## Kpna6 (Importin subunit alpha-7), Mus musculus

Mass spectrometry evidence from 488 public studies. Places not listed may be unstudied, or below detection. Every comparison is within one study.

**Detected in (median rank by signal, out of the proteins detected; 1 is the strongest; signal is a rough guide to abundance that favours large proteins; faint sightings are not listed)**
  germinal vesicle oocytes | rank 820 of 3800 (2 studies, 680 to 970)
  C2C12 cells | rank 1100 of 6100 (2 studies)
  IMG microglial cells | rank 1300 of 7700 (2 studies, 940 to 1600)
  small intestine epithelium | rank 1000 of 4900 (1 study)
  round spermatids | rank 1200 of 6100 (2 studies, 940 to 1400)
  ileum | rank 1200 of 6100 (1 study)
  distal colon | rank 1200 of 6000 (1 study)
  pancreatic cancer organoids | rank 1100 of 5100 (1 study)
  proximal colon | rank 1200 of 5900 (1 study)
  granulosa cells | rank 890 of 3200 (1 study)
  fibroblasts | rank 1300 of 6400 (2 studies, 960 to 1600)
  spermatocytes | rank 1300 of 7000 (1 study)
  bone marrow monocytes | rank 1000 of 4100 (1 study)
  gastruloids | rank 1200 of 5000 (1 study)
  mini-oocytes | rank 1300 of 6000 (1 study)
  lens fiber cells | rank 820 of 2300 (1 study)
  MutuDC cells | rank 1400 of 6400 (1 study)
  cortical astrocytes | rank 1400 of 6500 (1 study)
  intestinal epithelial cells | rank 1500 of 7300 (1 study)
  testis | rank 1400 of 5900 (7 studies, 1100 to 1900)
  spermatogonia | rank 1400 of 5900 (2 studies, 1400 to 1500)
  blastocyst | rank 1200 of 4200 (3 studies, 890 to 1500)
  2-cell embryo | rank 810 of 1800 (2 studies, 710 to 910)
  morula | rank 940 of 2400 (4 studies, 170 to 1500)
  MII oocytes | rank 1400 of 5200 (3 studies, 860 to 2700)
  oocytes and preimplantation embryos | rank 980 of 2600 (1 study)
  muscle satellite cells | rank 1000 of 2700 (1 study)
  oocytes | rank 1200 of 3600 (5 studies, 780 to 1600)
  retinal progenitor cells | rank 1300 of 4700 (1 study)
  hepatoma cells | rank 1800 of 8600 (1 study)
  E0771 cells | rank 1500 of 6000 (1 study)
  B16 cells | rank 1500 of 5600 (1 study)
  4-cell embryo | rank 810 of 1700 (4 studies, 570 to 1200)
  TtT/GF cells | rank 870 of 2000 (1 study)
  embryonic fibroblasts | rank 1500 of 5500 (23 studies, middle half 980 to 1800)
  pericytes | rank 1400 of 5000 (1 study)
  cortical GFP-negative cells | rank 1300 of 3900 (2 studies, 1200 to 1400)
  iKras PDAC cells | rank 1400 of 5100 (1 study)
  spinal cord neural stem cells | rank 1500 of 5400 (1 study)
  thalamus | rank 2000 of 8800 (1 study)
  1-cell embryo | rank 940 of 2000 (2 studies, 900 to 980)
  8-cell embryo | rank 920 of 1900 (4 studies, 620 to 1300)
  full-grown oocytes | rank 1200 of 3200 (2 studies, 790 to 1700)
  T-cell blasts | rank 1400 of 4100 (1 study)
  activated CD4+ T cells | rank 1500 of 4600 (2 studies, 920 to 2000)
  CGR8 cells | rank 1700 of 6000 (1 study)
  NCU10K cells | rank 1300 of 3600 (1 study)
  LM3 cells | rank 1700 of 5800 (1 study)
  microglia | rank 1700 of 5600 (10 studies, middle half 1400 to 1800)
  midbrain | rank 1600 of 5100 (1 study)
  RAW264.7 cells | rank 1600 of 5300 (3 studies, 1500 to 2300)
  calvarial osteoblasts | rank 1600 of 4800 (1 study)
  N9 microglia | rank 1800 of 6300 (1 study)
  cardiac outflow tract | rank 1800 of 6200 (1 study)
  tenocytes | rank 1800 of 6200 (1 study)
  mIMCD-3 cells | rank 1700 of 5100 (2 studies, 1500 to 1900)
  spleen | rank 2100 of 7800 (8 studies, middle half 1700 to 2900)
  striatum | rank 1800 of 5400 (6 studies, 1100 to 3000)
  metaphase II oocytes | rank 990 of 1600 (1 study)
  cortical neurons (Mus musculus with West Nile virus) | rank 1700 of 4800 (1 study)
  stomach | rank 2100 of 7700 (3 studies, 1700 to 4100)
  cortex | rank 1600 of 4200 (1 study)
  embryonic stem cells | rank 1800 of 5000 (25 studies, middle half 1300 to 2300)
  cultured microglia | rank 2100 of 7000 (1 study)
  B cells | rank 2100 of 6800 (2 studies, 1700 to 2500)
  corpus callosum | rank 1800 of 5100 (2 studies, 1700 to 2000)
  mammary tumor cells | rank 1400 of 2700 (1 study)
  jejunum | rank 2300 of 7600 (2 studies, 2200 to 2300)
  late 2-cell embryo | rank 1900 of 5200 (2 studies, 1300 to 2500)
  epididymal white adipose tissue | rank 2000 of 6200 (3 studies, 2000 to 2800)
  muscle stem cells | rank 2200 of 6900 (1 study)
  CLU177 cells | rank 1700 of 4100 (1 study)
  thoracic aorta | rank 2300 of 7900 (1 study)
  hematopoietic progenitor cells | rank 2100 of 6600 (1 study)
  pluripotent stem cells | rank 2200 of 7000 (1 study)
  Pfa1 cells | rank 1700 of 4100 (1 study)
  pancreatic cancer cells | rank 2200 of 7100 (1 study)
  reticulocytes | rank 1200 of 2000 (1 study)
  peritoneal macrophages | rank 2200 of 6800 (1 study)
  dorsal root ganglion | rank 2400 of 7900 (3 studies, 1900 to 4200)
  peripheral nerve | rank 1500 of 2900 (1 study)
  liver sinusoidal endothelial cells | rank 2200 of 6500 (1 study)
  LLC cells | rank 2000 of 5500 (1 study)
  cytotoxic T cells | rank 2300 of 6600 (5 studies, 1300 to 2700)
  posterior presomitic mesoderm | rank 2400 of 7400 (1 study)
  activated B cells | rank 2500 of 7800 (2 studies, 1500 to 3500)
  kidney tubules | rank 2200 of 6100 (2 studies, 720 to 3600)
  left atrium | rank 2000 of 5300 (2 studies, 1300 to 2800)
  retina | rank 2100 of 5400 (6 studies, 1300 to 3000)
  cultured hippocampal neurons | rank 1900 of 4400 (1 study)
  late 1-cell embryo | rank 2100 of 5200 (2 studies, 1300 to 2800)
  subcutaneous white adipose tissue | rank 2300 of 6100 (3 studies, 2000 to 3700)
  NSC-34 cells | rank 2300 of 6300 (1 study)
  embryo | rank 2100 of 5400 (2 studies, 1900 to 2400)
  bone marrow-derived macrophages | rank 2200 of 5600 (10 studies, middle half 1700 to 3100)
  pancreatic islets | rank 2500 of 7200 (4 studies, 2400 to 2700)
  immortalized macrophages | rank 2000 of 4900 (1 study)
  cortico-hippocampal neurons | rank 1800 of 3800 (1 study)
  right atrium | rank 2200 of 5500 (2 studies, 1400 to 2900)
  3T3-L1 adipocytes | rank 1600 of 3000 (1 study)
  cerebral cortex | rank 2400 of 6900 (6 studies, 1400 to 4400)
  B16-F10 cells | rank 2500 of 7400 (1 study)
  Neuro-2a cells | rank 2500 of 7200 (2 studies, 1500 to 3500)
  brain | rank 2300 of 6000 (26 studies, middle half 1800 to 3400)
  monocytic MDSCs | rank 1300 of 1900 (1 study)
  embryonic cerebral cortex | rank 2300 of 6200 (2 studies, 1400 to 3300)
  splenic red pulp macrophages | rank 2400 of 6400 (1 study)
  preosteoclasts | rank 2200 of 5600 (1 study)
  ovary | rank 2500 of 6900 (2 studies, 2400 to 2500)
  immortalized bone marrow-derived macrophages | rank 2200 of 5400 (2 studies, 2100 to 2300)
  nucleus accumbens | rank 2200 of 5400 (1 study)
  hepatocytes | rank 2500 of 7100 (2 studies, 2200 to 2800)
  gastrocnemius muscle | rank 1900 of 4100 (3 studies, 1600 to 2100)
  gonadal white adipocytes | rank 2600 of 7600 (1 study)
  MIN6 cells | rank 2800 of 8300 (1 study)
  skeletal muscle | rank 1800 of 3500 (6 studies, 350 to 2300)
  NIH-3T3 cells | rank 2200 of 5300 (6 studies, 920 to 3700)
  Pfa1 embryonic fibroblasts | rank 1300 of 1900 (1 study)
  hypothalamus | rank 2400 of 6200 (4 studies, 1900 to 3100)
  colon | rank 1900 of 3900 (7 studies, 1500 to 2400)
  spleen T cells | rank 1800 of 3300 (1 study)
  bEnd.3 cells | rank 2200 of 5300 (2 studies, 2000 to 2500)
  nucleus pulposus | rank 2000 of 4300 (1 study)
  CD8+ T cells | rank 2500 of 6800 (10 studies, middle half 2200 to 3300)
  adipose tissue | rank 2500 of 6500 (1 study)
  T cells | rank 2500 of 6800 (2 studies, 1700 to 3400)
  Y1 cells | rank 1800 of 3400 (1 study)
  hippocampus | rank 2100 of 4500 (30 studies, middle half 1700 to 2400)
  glomeruli | rank 3000 of 9700 (1 study)
  skin fibroblasts | rank 2300 of 5400 (1 study)
  primary myoblasts | rank 2200 of 5000 (2 studies, 1900 to 2500)
  astrocytes | rank 2600 of 6800 (2 studies, 1600 to 3600)
  Hoxb8-derived macrophages | rank 2200 of 5100 (2 studies, 1400 to 3000)
  MEF cells | rank 2200 of 5100 (1 study)
  brown adipose tissue | rank 2100 of 4700 (5 studies, 1800 to 2800)
  subcutaneous adipose tissue | rank 2500 of 6200 (2 studies, 2300 to 2600)
  glomerulus | rank 2000 of 4200 (1 study)
  Ba/F3 cells | rank 2400 of 5700 (1 study)
  cortical cultures (Mus musculus with Human alphaherpesvirus 1) | rank 2000 of 4100 (1 study)
  Th2 cells | rank 2700 of 7200 (2 studies, 2500 to 2900)
  γδT17 cells | rank 2500 of 6100 (1 study)
  somites | rank 2800 of 7500 (1 study)
  kidney glomerulus | rank 3000 of 8800 (1 study)
  lung neutrophils | rank 2100 of 4200 (1 study)
  hippocampal neurons | rank 2900 of 8000 (1 study)
  cortical neurons | rank 2500 of 5800 (6 studies, 1700 to 3300)
  intestine | rank 2800 of 7600 (3 studies, 2300 to 3400)
  anterior presomitic mesoderm | rank 2800 of 7500 (1 study)
  gastric epithelial cells | rank 2200 of 4400 (1 study)
  spinal cord stem cell cultures | rank 2900 of 7700 (1 study)
  cerebellum | rank 2500 of 5700 (6 studies, 1600 to 4500)
  visceral adipose tissue | rank 2600 of 6300 (2 studies)
  mixed forebrain culture | rank 1900 of 3300 (1 study)
  podocytes | rank 2900 of 7400 (1 study)
  kidney | rank 2600 of 5900 (15 studies, middle half 2100 to 2700)
  kidney medullary cells | rank 2200 of 4200 (1 study)
  tibialis anterior muscle | rank 1800 of 3000 (1 study)
  bone marrow | rank 3000 of 7600 (2 studies, 2400 to 3500)
  prefrontal cortex | rank 2500 of 5600 (4 studies, 2100 to 2900)
  C2C12 myotubes | rank 2100 of 3700 (4 studies, 1700 to 2600)
  brain endothelial cells | rank 2500 of 5500 (3 studies, 460 to 3400)
  spinal cord macrophages | rank 3100 of 8400 (1 study)
  Paneth cells | rank 2300 of 4600 (1 study)
  liver | rank 2600 of 5700 (43 studies, middle half 2200 to 3500)
  circle of Willis | rank 2200 of 4000 (1 study)
  dentate gyrus | rank 2200 of 3800 (2 studies, 1800 to 2500)
  lung adenocarcinoma cells | rank 2600 of 5500 (1 study)
  GT1-7 cells | rank 2200 of 3700 (1 study)
  colon epithelial cells | rank 2900 of 6800 (3 studies, 1500 to 3300)
  Hepa 1-6 cells | rank 3100 of 7800 (1 study)
  cortical cultures | rank 2300 of 4200 (1 study)
  colon epithelium (Mus musculus with Citrobacter rodentium) | rank 2800 of 6300 (1 study)
  spinal cord | rank 2600 of 5400 (2 studies, 1700 to 3500)
  small intestine | rank 3000 of 6900 (1 study)
  cecum | rank 2300 of 4200 (1 study)
  right ventricle | rank 2500 of 4900 (3 studies, 1600 to 2900)
  embryo head | rank 3100 of 7400 (1 study)
  inhibitory forebrain neurons | rank 2200 of 3800 (1 study)
  paw skin | rank 3000 of 6900 (2 studies, 2500 to 3600)
  Paneth cells (Mus musculus with Salmonella enterica) | rank 2500 of 4600 (1 study)
  lens | rank 2000 of 3000 (2 studies, 1900 to 2100)
  left ventricle | rank 2600 of 4900 (4 studies, 1500 to 3300)
  heart | rank 2600 of 4900 (12 studies, middle half 2100 to 3000)
  heart left ventricle | rank 2600 of 5100 (2 studies, 2200 to 3000)
  colon (Mus musculus with Citrobacter rodentium) | rank 2600 of 4700 (1 study)
  lung | rank 3100 of 6600 (10 studies, middle half 2200 to 3700)
  J774A.1 cells | rank 2900 of 5900 (1 study)
  head | rank 2900 of 5800 (1 study)
  neural stem cells | rank 2400 of 4000 (3 studies, 1200 to 3100)
  pre-B cells | rank 2100 of 3100 (1 study)
  sperm | rank 2600 of 4600 (2 studies, 2400 to 2700)
  mast cells | rank 3100 of 6600 (1 study)
  ML-1 cells | rank 3200 of 7000 (1 study)
  thymus | rank 3500 of 7900 (2 studies, 2800 to 4100)
  BMA3.1A7 cells | rank 2900 of 5500 (1 study)
  sciatic nerve | rank 2900 of 5500 (6 studies, 1400 to 3500)
  fetal liver HSPCs | rank 2400 of 3800 (1 study)
  macrophages | rank 2900 of 5500 (2 studies, 2700 to 3100)
  lung tumor | rank 2800 of 5000 (2 studies, 2700 to 2900)
  blood progenitor cells | rank 3600 of 8300 (1 study)
  KP-1 cells | rank 2400 of 3600 (1 study)
  naive CD8+ T cells | rank 2600 of 4300 (1 study)
  pancreas | rank 3500 of 7400 (2 studies, 2600 to 4300)
  AML12 cells | rank 3100 of 5800 (2 studies, 2600 to 3600)
  CD4+ T cells | rank 3300 of 6600 (6 studies, 1900 to 4600)
  cancer-associated fibroblasts | rank 3000 of 5500 (1 study)
  alveolar type 2 cells | rank 2500 of 3700 (1 study)
  neuroblastoma tumor | rank 3800 of 8200 (2 studies, 3600 to 3900)
  KPK cells | rank 2500 of 3700 (1 study)
  naive CD4+ T cells | rank 2700 of 4200 (2 studies, 2600 to 2800)
  reprogrammed hepatocytes | rank 2600 of 3800 (1 study)
  diaphragm | rank 3300 of 6100 (1 study)
  liver endothelial cells | rank 2700 of 4100 (1 study)
  gonadal adipose tissue | rank 3500 of 6400 (1 study)
  spleen B cells | rank 3500 of 5900 (2 studies, 3100 to 3900)
  activated splenocytes | rank 3200 of 5000 (1 study)
  Hoxb8 progenitor cells | rank 3200 of 4800 (1 study)
  forebrain | rank 4000 of 7600 (1 study)
  neural retina | rank 3600 of 6200 (2 studies, 2700 to 4600)
  neocortex | rank 3400 of 5100 (1 study)
  large intestine | rank 4000 of 7300 (1 study)
  pancreatic epithelial cells | rank 3500 of 5400 (1 study)
  BV-2 cells | rank 3800 of 6200 (3 studies, 1800 to 3900)
  lymph node T cells | rank 4100 of 7000 (1 study)
  primary neurons | rank 4700 of 9200 (1 study)
  small cell lung cancer cells | rank 3800 of 5700 (1 study)
  lung fibroblasts | rank 4300 of 7100 (1 study)

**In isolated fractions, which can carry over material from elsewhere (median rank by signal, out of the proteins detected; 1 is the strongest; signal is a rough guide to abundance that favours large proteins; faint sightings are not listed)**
  T-cell blasts, exosomes | rank 170 of 3100 (1 study)
  C2C12 cells, nucleus | rank 550 of 5800 (1 study)
  T-cell blasts, T-cell immunological synaptosomes | rank 470 of 3300 (1 study)
  brain, nucleus | rank 460 of 3100 (1 study)
  liver, pericentric heterochromatin | rank 460 of 2100 (1 study)
  liver, nucleus | rank 550 of 2800 (1 study)
  brain, pericentric heterochromatin | rank 560 of 2800 (1 study)
  C2C12 cells, cytoplasm | rank 1200 of 6900 (1 study)
  mesothelial cells, cytosol | rank 970 of 4200 (1 study)
  striatum, synaptosomes | rank 1300 of 7800 (1 study)
  cortical neuron neurites, neurites | rank 1000 of 4500 (1 study)
  embryonic stem cells, nucleus | rank 1200 of 5400 (2 studies, 1100 to 1200)
  liver, nuclear extract | rank 1400 of 6500 (1 study)
  bone marrow, cytoplasm | rank 1600 of 8000 (1 study)
  hippocampus, cytosol | rank 1600 of 7800 (1 study)
  embryonic fibroblasts, membranes | rank 1100 of 3700 (1 study)
  mesothelial cells, membranes | rank 1500 of 6000 (1 study)
  pluripotent stem cells, chromatin | rank 1500 of 5600 (1 study)
  cerebral cortex, synaptoneurosomes | rank 1800 of 8600 (1 study)
  kidney, nuclear extract | rank 1700 of 7200 (1 study)
  cerebral cortex, cytosol | rank 1900 of 8200 (1 study)
  gonadal white adipocytes, culture medium | rank 1700 of 6900 (1 study)
  lung, nuclear extract | rank 1800 of 7400 (1 study)
  bone marrow, membranes | rank 2400 of 8500 (1 study)

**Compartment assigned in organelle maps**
  cytoplasm | liver

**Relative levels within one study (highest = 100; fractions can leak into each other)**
  right ventricle 100, left atrium 71, right atrium 68, left ventricle 43
  microglia 100, BV-2 cells 38, cultured microglia 32
  fractions of neural stem cells: cytosol 100, whole 58, nucleus 26
  fractions of 4T1 cells: blebbisomes 100, large extracellular vesicles 75, small extracellular vesicles 46, 2800 g pellet 45, down to motile vesicles 11

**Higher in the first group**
  primary B cells from mouse lymph nodes, activated in culture | LPS + IL-4 stimulation vs naive | 2.4-fold (n=3)
  primary B cells from mouse lymph nodes | activated vs naive | 2.5-fold (n=3)
  CD19+ B cells sorted from lymph nodes of adult C57BL/6 mice | LPS and IL-4 (24 h) vs naive | 2-fold (n=3)
  B cells purified from lymph nodes of adult C57BL/6 mice | anti-IgM + anti-CD40 + IL-4 (40 h) vs naive | 1.6-fold (n=3)
  B cells purified from lymph nodes of adult C57BL/6 mice | anti-IgM + IL-4 (40 h) vs naive | 1.5-fold (n=3)
  CD8+ T cells from wild-type mice | CD3/CD28 stimulation for 48 h vs not stimulated, Foxk1 knockout | 1.8-fold (n=4)
  hearts of adult C57BL/6J mice | Alpk3 W1538X mutant (control AAV9) vs wild type | 1.7-fold (n=5)
  liver of mice | HPRT1 DsiRNA lipid nanoparticles vs no lipid nanoparticles, wild type | 1.6-fold (n=3)
  oocyte-like cells (mini-oocytes) induced in culture from mouse embryonic stem cells vs fully grown oocytes collected from ovaries of mice | 4F mini-oocytes (day 21) vs in vivo fully grown oocytes | 1.7-fold (n=3)
  oocyte-like cells (mini-oocytes) induced in culture from mouse embryonic stem cells vs fully grown oocytes collected from ovaries of mice | 8F mini-oocytes (day 21) vs in vivo fully grown oocytes | 1.5-fold (n=3)
  mouse NIH-3T3 fibroblasts | valinomycin vs vehicle | 1.6-fold (n=3)

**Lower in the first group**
  secreted proteins in concentrated culture supernatant of mouse 9091 pancreatic cancer cells | trametinib plus nintedanib (7 days) vs untreated | 2-fold (n=3)
  mouse embryonic stem cell-derived gastruloids | 120 h vs 0 h | 1.5-fold (n=3)
  mouse embryonic fibroblast (MEF) cells | osmotic stress (sucrose 450 mosm/L, 24 h) vs control medium, both mock transfected | 1.5-fold (n=5)
  mouse embryonic fibroblast (MEF) cells | osmotic stress (sucrose 450 mosm/L, 24 h) vs control medium, both Bpgm knockdown | 1.5-fold (n=5)
  NIH 3T3 mouse fibroblasts embedded in 3D collagen type I matrices | anoxia vs normoxia, both in soft collagen matrix | 1.6-fold (n=3)

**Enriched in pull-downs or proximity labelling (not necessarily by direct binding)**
  streptavidin pull-downs of biotin-tetrazine clicked proteins from mouse DC2.4 dendritic cells | 10 µM sterculic acid vs vehicle, no LPS | 6.8-fold (n=3)
  streptavidin pull-downs of biotin-tetrazine clicked proteins from mouse DC2.4 dendritic cells | 10 µM sterculic acid vs vehicle, both after 100 ng/mL LPS for 24 h | 7.1-fold (n=3)
  anti-FLAG pull-downs from mouse embryonic fibroblasts | HDAC1-FLAG pull-down vs control pull-down | quantified only in HDAC1-FLAG (n=4)
  immunoprecipitates from liver nuclear extracts of mice | anti-PER2 immunoprecipitation vs IgG control, wild-type extract | 2.5-fold (n=2)
  pull-downs with biotinylated peptides from sciatic nerve axoplasm of mice | R3 peptide pull-down vs A3 control peptide pull-down | quantified only in R3 peptide (n=3)
  anti-PP1γ immunoprecipitation from testis of adult C57BL/6 mice | PP1γ antibody pull-down vs IgG control | quantified only in PP1γ IP (n=3)

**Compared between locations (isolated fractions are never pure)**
  extracellular vesicles from mouse 4T1 breast cancer cells | MoVes vs small EVs | 3.7-fold lower (n=3)
  extracellular vesicles from mouse 4T1 breast cancer cells | MoVes vs large EVs | 8-fold lower (n=3)
  Mus musculus | isolated brain endothelial cells vs full brain tissue | 2.1-fold lower (n=4)
  Mus musculus | GFP-positive interneurons vs GFP-negative cells, both from sham mice | 2.4-fold lower (n=6)
  Mus musculus | GFP-positive interneurons vs GFP-negative cells, both sham | 13-fold lower (n=6)
  heart tissue of mice | left atrium vs left ventricle | 1.7-fold higher (n=3)
  Mus musculus nuclear extract | lung vs liver, ZT7 | 2-fold lower (n=3)
  mouse neural stem cells | nucleus vs whole cell input | 2.2-fold lower (n=4)
  mouse neural stem cells | nucleus vs cytosol | 3.8-fold lower (n=4)
  Mus musculus | pDC vs cDC1 | 1.6-fold lower (n=4)
  Mus musculus T-cell blasts | TIS vs parental cell lysate | 8.6-fold higher (n=3)
  Mus musculus T-cell blasts | exosomes vs parental cell lysate | 46-fold higher (n=3)
  Mus musculus T-cell blasts | TIS vs parental cell lysate | 39-fold higher (n=3)
  Mus musculus T-cell blasts | exosomes vs parental cell lysate | 2.5-fold higher (n=3)

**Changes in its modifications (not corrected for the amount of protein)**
  S6 phosphorylation (O35345): mouse Ba/F3 pro-B cells expressing JAK2 V617F | Ybx1 shRNA knockdown vs non-targeting shRNA | 1.6-fold lower (n=4)
  S6 phosphorylation (O35345): mouse NIH3T3 cell clones stably expressing human Erk1 | day 3 vs day 1 after plating, wild-type Erk1 | 2.8-fold lower (n=3)
  S6 phosphorylation (O35345): mouse NIH3T3 cell clones stably expressing human Erk1 | day 3 vs day 1 after plating, Erk1 R84S | 2.7-fold lower (n=3)